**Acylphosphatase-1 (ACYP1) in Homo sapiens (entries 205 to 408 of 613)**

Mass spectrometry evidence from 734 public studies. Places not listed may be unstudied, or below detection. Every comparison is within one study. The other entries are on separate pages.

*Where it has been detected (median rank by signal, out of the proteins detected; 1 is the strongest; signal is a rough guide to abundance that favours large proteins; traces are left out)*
  SK-BR-3 cells — rank 2500 of 5700 (2 studies, 2200 to 2800)
  olfactory bulb — rank 1800 of 2700 (1 study)
  anterior lens capsule — rank 2500 of 5500 (1 study)
  dermal lymphatic endothelial cells — rank 2300 of 4600 (1 study)
  mesangial cells — rank 2800 of 6800 (1 study)
  podocytes — rank 1700 of 2400 (1 study)
  Flp-In 293 cells — rank 3000 of 7700 (1 study)
  RD cells (Homo sapiens with Enterovirus A71) — rank 1700 of 2600 (1 study)
  293T cells (Homo sapiens with Severe acute respiratory syndrome coronavirus 2) — rank 3000 of 7600 (1 study)
  luminal progenitor cells — rank 2600 of 5800 (1 study)
  OCI-AML2 cells — rank 2500 of 5200 (2 studies, 1600 to 3300)
  LS180 cells — rank 3600 of 11000 (1 study)
  BLM cells — rank 3000 of 7700 (1 study)
  MCF10A cells — rank 2900 of 7300 (4 studies, 1500 to 3800)
  LM2 cells — rank 2900 of 7400 (1 study)
  high-grade glioma — rank 2300 of 4600 (1 study)
  OVSAHO cells — rank 2400 of 5000 (1 study)
  naive T cells — rank 2500 of 5400 (1 study)
  Huh7 xenograft tumor (Homo sapiens with Mus musculus) — rank 2300 of 4400 (1 study)
  A549 cells — rank 3000 of 7400 (14 studies, middle half 2700 to 3200)
  memory T cells — rank 2600 of 5500 (1 study)
  induced regulatory T cells — rank 2000 of 3500 (1 study)
  bladder cancer cell lines — rank 2400 of 4900 (1 study)
  frontal lobe — rank 1900 of 3000 (1 study)
  left ventricle — rank 2700 of 6200 (3 studies, 1800 to 3500)
  nasal epithelium ALI culture — rank 2300 of 4300 (1 study)
  regulatory T cells — rank 2000 of 3100 (1 study)
  Hs 578T cells — rank 2600 of 5600 (2 studies, 1600 to 3700)
  small airway — rank 1800 of 2600 (1 study)
  T47D cells — rank 2600 of 5600 (5 studies, 1500 to 4600)
  CD8+ T cells — rank 1800 of 2600 (1 study)
  cardiac fibroblasts — rank 2200 of 3900 (1 study)
  trophectoderm-like cells — rank 3300 of 8600 (1 study)
  stratum corneum — rank 2100 of 3500 (1 study)
  pancreatic neuroendocrine neoplasm — rank 3000 of 7000 (1 study)
  dermal microvascular endothelial cells — rank 2900 of 6700 (2 studies, 1500 to 4300)
  SiHa cells (Homo sapiens with Human papillomavirus type 16) — rank 2200 of 3900 (1 study)
  293T cells — rank 3100 of 7600 (1 study)
  cervical squamous cell carcinoma cells — rank 2800 of 6300 (1 study)
  mammary epithelial and breast cancer cell lines — rank 2300 of 4300 (1 study)
  H4 neuroglioma cells — rank 2100 of 3500 (1 study)
  MDA-MB-468 cells — rank 2800 of 6200 (4 studies, 1200 to 3800)
  pericytes — rank 2900 of 6500 (1 study)
  HaCaT cells — rank 3400 of 9000 (2 studies, 2500 to 4300)
  SK-OV-3 cells — rank 2400 of 4400 (4 studies, 880 to 2600)
  glioblastoma cells — rank 3100 of 7200 (3 studies, 2000 to 4100)
  bone marrow mesenchymal stem cells — rank 3000 of 7100 (1 study)
  nasal epithelium ALI culture (Homo sapiens with Severe acute respiratory syndrome coronavirus 2) — rank 2400 of 4300 (1 study)
  NCI-H23 cells — rank 2700 of 5400 (2 studies, 1400 to 3900)
  skin fibroblasts — rank 2600 of 5100 (4 studies, 1300 to 3200)
  SK-MEL-2 cells — rank 3000 of 6600 (1 study)
  SW1990 cells — rank 3100 of 7000 (1 study)
  SUM159PT cells — rank 2700 of 5600 (4 studies, 2600 to 3300)
  JHOC-5 cells — rank 3000 of 6900 (2 studies, 2400 to 3700)
  pancreatic islets — rank 3100 of 6900 (1 study)
  lung — rank 3500 of 8800 (3 studies, 2700 to 3800)
  ES-2 cells — rank 2600 of 4800 (1 study)
  iPSC-derived neural cells — rank 3400 of 8300 (1 study)
  pericytes (Homo sapiens with Severe acute respiratory syndrome coronavirus 2) — rank 3000 of 6500 (1 study)
  ALL-SIL cells — rank 2100 of 3300 (1 study)
  brainstem — rank 2300 of 4000 (1 study)
  AML cells — rank 2800 of 5700 (2 studies, 2600 to 3000)
  premotor cortex — rank 2300 of 3700 (1 study)
  femoral artery — rank 2200 of 3600 (1 study)
  pericytes (Homo sapiens with Human immunodeficiency virus 1 with Severe acute respiratory syndrome coronavirus 2) — rank 3000 of 6500 (1 study)
  MOLM-13 cells — rank 3200 of 7600 (2 studies, 2600 to 3900)
  liver metastasis — rank 3100 of 7000 (1 study)
  SK-MEL-28 cells — rank 3900 of 11000 (1 study)
  T-REx-293 cells — rank 3200 of 7100 (2 studies, 2800 to 3500)
  granulosa cells — rank 2800 of 5700 (1 study)
  MEG-01 cells — rank 3200 of 7300 (2 studies, 2500 to 4000)
  Burkitt lymphoma tumor — rank 2600 of 4900 (1 study)
  blood neutrophils — rank 2400 of 3900 (6 studies, 1400 to 2900)
  synovial fibroblasts — rank 2400 of 4100 (2 studies, 1400 to 3400)
  DU145 cells — rank 3000 of 6200 (2 studies, 2500 to 3500)
  SK-MEL-239 cells — rank 2600 of 4700 (1 study)
  enteroids — rank 3100 of 6300 (1 study)
  soleus muscle — rank 2600 of 4700 (2 studies, 2100 to 3200)
  NBL-S cells — rank 2400 of 3900 (1 study)
  HSB-2 cells — rank 2200 of 3300 (1 study)
  neural stem cells — rank 3600 of 8400 (2 studies, 3400 to 3700)
  interventricular septum — rank 2900 of 5400 (1 study)
  HAP1 cells — rank 3300 of 7200 (8 studies, middle half 2800 to 3900)
  KURAMOCHI cells — rank 2800 of 5100 (1 study)
  heart — rank 2600 of 4300 (2 studies, 2000 to 3100)
  Panc-1 cells — rank 3200 of 6600 (5 studies, 1300 to 3700)
  SNU-423 cells — rank 3200 of 6600 (1 study)
  limbal epithelial stem cells — rank 2500 of 4100 (1 study)
  giant cell tumor of bone cells — rank 3300 of 7000 (1 study)
  U937 cells — rank 3100 of 6100 (4 studies, 2300 to 4100)
  OCI-Ly1 cells — rank 3500 of 7900 (1 study)
  hTERT RPE-1 cells — rank 3300 of 7100 (3 studies, 2600 to 3800)
  HPB-ALL cells — rank 2300 of 3200 (1 study)
  HEL92.1.7 cells — rank 3000 of 5800 (1 study)
  ME-1 cells — rank 3000 of 5800 (1 study)
  CCRF-CEM cells — rank 2400 of 3600 (1 study)
  endothelial colony forming cells — rank 3700 of 8300 (1 study)
  P12-ICHIKAWA cells — rank 2300 of 3300 (1 study)
  TT cells — rank 3600 of 8100 (1 study)
  MIA PaCa-2 cells — rank 3000 of 5600 (8 studies, middle half 2400 to 3700)
  BeWo b30 cells — rank 2300 of 3400 (1 study)
  intestinal organoid monolayers (Homo sapiens with microbial community) — rank 3200 of 6300 (1 study)
  colorectal tumor — rank 4000 of 10000 (1 study)
  LS174T cells — rank 3100 of 6000 (1 study)
  U1 cells (Homo sapiens with Human immunodeficiency virus 1) — rank 3200 of 6400 (1 study)
  urothelial tumor cells — rank 2500 of 3700 (1 study)
  THP-1 cells — rank 3200 of 6100 (5 studies, 2600 to 4400)
  fibroblasts — rank 3100 of 6000 (2 studies, 2800 to 3500)
  HepG2 cells — rank 3700 of 8200 (5 studies, 1600 to 4800)
  honeycomb cyst airway — rank 2400 of 3500 (1 study)
  BJ-5ta cells — rank 3300 of 6400 (1 study)
  intestinal epithelial cell monolayers — rank 3000 of 5500 (1 study)
  DKFZ-BT66 cells — rank 3100 of 5700 (1 study)
  UM-UC-3 cells — rank 3000 of 5200 (1 study)
  HEL cells — rank 3100 of 5500 (1 study)
  RC-K8 cells — rank 3600 of 7800 (1 study)
  Huh7 cells — rank 3700 of 7900 (6 studies, 2200 to 6400)
  brain microvascular endothelial cells — rank 3000 of 5100 (4 studies, 2600 to 3200)
  peripheral blood leukocytes — rank 2600 of 4100 (1 study)
  fibroblasts (Homo sapiens with Murine respirovirus) — rank 3600 of 7300 (1 study)
  dental pulp stem cells — rank 2700 of 4400 (1 study)
  HPAF-II cells — rank 2900 of 4900 (1 study)
  UT-7 cells — rank 3200 of 5900 (1 study)
  pancreas — rank 3300 of 6400 (2 studies, 2400 to 4300)
  U251 cells — rank 3400 of 6600 (2 studies, 3300 to 3500)
  dermal fibroblasts — rank 3200 of 5800 (5 studies, 2300 to 4100)
  umbilical vein endothelial cells — rank 3200 of 5900 (3 studies, 2100 to 4000)
  HUVEC-CS cells — rank 3200 of 5900 (1 study)
  gastric cancer cell lines — rank 3600 of 7500 (1 study)
  iPSC-derived myoblasts — rank 3200 of 5700 (1 study)
  microglia — rank 3600 of 7200 (1 study)
  JeKo-1 cells — rank 3100 of 5500 (1 study)
  AsPC-1 cells — rank 3500 of 6700 (1 study)
  iPSC-derived cardiomyocyte differentiation culture — rank 2800 of 4400 (1 study)
  lentoid bodies — rank 4000 of 8700 (1 study)
  Caco-2 cells (Homo sapiens with Severe acute respiratory syndrome coronavirus 2) — rank 2900 of 4500 (1 study)
  white matter — rank 3100 of 5200 (2 studies, 2500 to 3700)
  OVCAR-8 cells — rank 3400 of 6300 (2 studies, 3300 to 3400)
  lung microvascular endothelial cells — rank 2900 of 4600 (1 study)
  MCF-7 cells — rank 3600 of 7200 (13 studies, middle half 2500 to 4100)
  U2OS cells — rank 3500 of 6600 (9 studies, middle half 2500 to 3600)
  skull — rank 2800 of 4200 (2 studies, 2100 to 3500)
  iPSC-derived endothelial cells — rank 3500 of 6700 (1 study)
  breast — rank 3500 of 6600 (2 studies, 3200 to 3800)
  SK-N-BE(2) cells — rank 3500 of 6600 (2 studies, 3400 to 3600)
  endothelial cells — rank 2800 of 4300 (1 study)
  breast tumor — rank 2800 of 4100 (1 study)
  LGG275 astrocytoma cells — rank 3200 of 5300 (1 study)
  RKO cells — rank 3700 of 7300 (3 studies, 2800 to 5100)
  thyroid gland — rank 2800 of 4100 (2 studies, 2600 to 3000)
  LX-2 cells — rank 3700 of 7300 (2 studies, 3700 to 3800)
  iPSC-derived astrocytes — rank 3600 of 6900 (2 studies, 3600 to 3700)
  pelvis — rank 3200 of 5400 (1 study)
  KG-1a cells — rank 3400 of 6000 (1 study)
  NCI-H1568 cells — rank 3700 of 7200 (1 study)
  A549-ACE2 cells — rank 3100 of 5100 (3 studies, 2800 to 3800)
  choroid plexus organoids — rank 3500 of 6300 (1 study)
  LNCaP AI cells — rank 3600 of 6700 (1 study)
  colon mucosa — rank 2900 of 4200 (1 study)
  Caco-2 cells — rank 3000 of 4500 (1 study)
  SK-N-BE(2)-C cells — rank 3000 of 4700 (1 study)
  keratinocytes — rank 3100 of 4900 (1 study)
  Kasumi-1 cells — rank 3000 of 4500 (1 study)
  GAMG cells — rank 3700 of 7000 (2 studies, 3700 to 3800)
  cancer-associated fibroblasts — rank 3600 of 6700 (2 studies, 3000 to 4200)
  RS4;11 cells — rank 3400 of 5800 (1 study)
  HT-1080 cells — rank 3600 of 6600 (4 studies, 2000 to 5400)
  SET-2 cells — rank 3400 of 5900 (1 study)
  RPE1 cells — rank 3200 of 5100 (2 studies, 2900 to 3600)
  EOL-1 cells — rank 3500 of 5900 (1 study)
  BE(2)-C cells — rank 3900 of 7400 (1 study)
  A375R cells — rank 3400 of 5600 (1 study)
  BT-20 cells — rank 3500 of 6000 (2 studies, 2200 to 4900)
  skin organoid epidermis — rank 3800 of 7100 (1 study)
  THP-1 macrophages — rank 3400 of 5500 (2 studies, 3400 to 3500)
  H441 cells — rank 4000 of 7700 (2 studies, 3800 to 4300)
  SNU-C5 cells (Homo sapiens with Escherichia coli) — rank 4400 of 9100 (1 study)
  kidney tubular epithelial cells — rank 4400 of 9200 (1 study)
  vertebra — rank 3500 of 5700 (1 study)
  ARPE-19 cells — rank 3800 of 6600 (2 studies, 3100 to 4400)
  pancreatic tumor — rank 4200 of 8200 (2 studies, 3400 to 5000)
  NIH:OVCAR-3 cells — rank 3300 of 4900 (1 study)
  CD4+ CAR-T cells — rank 3300 of 5100 (1 study)
  monocyte-derived macrophages — rank 3600 of 5800 (2 studies, 3500 to 3600)
  HFFF-TERT fibroblasts (Homo sapiens with human cytomegalovirus) — rank 3600 of 5800 (1 study)
  A673 cells — rank 3700 of 6300 (1 study)
  MD55A3 cells — rank 4100 of 7700 (1 study)
  PNT1A cells — rank 3400 of 5300 (1 study)
  A375 cells — rank 3700 of 6200 (9 studies, middle half 3000 to 4000)
  colon — rank 3600 of 5800 (2 studies, 2800 to 4400)
  SNU-C5 cells — rank 4300 of 8000 (1 study)
  BT-474 cells — rank 3700 of 5800 (4 studies, 2400 to 4000)
  LNCaP cells — rank 3900 of 6400 (4 studies, 2400 to 5200)
  induced pluripotent stem cells — rank 4300 of 7800 (10 studies, middle half 3400 to 4800)
  peripheral blood leukemia cells — rank 3600 of 5700 (2 studies, 3500 to 3800)
  skin tumor — rank 3900 of 6500 (1 study)
  CD8+ CAR-T cells — rank 3900 of 6400 (1 study)
  pluripotent stem cells — rank 3700 of 5600 (1 study)
  osteoblasts — rank 4100 of 7100 (1 study)
  MCF7 and T47D cells — rank 4200 of 7400 (1 study)
  cultured cancer cells — rank 4500 of 8300 (1 study)
  Hep3B2.1-7 cells — rank 4000 of 6600 (1 study)
  A549-ACE2 cells (Homo sapiens with Severe acute respiratory syndrome coronavirus 2) — rank 3700 of 5700 (3 studies, 3200 to 3800)
  HMC3 cells — rank 4400 of 8100 (2 studies, 3600 to 5300)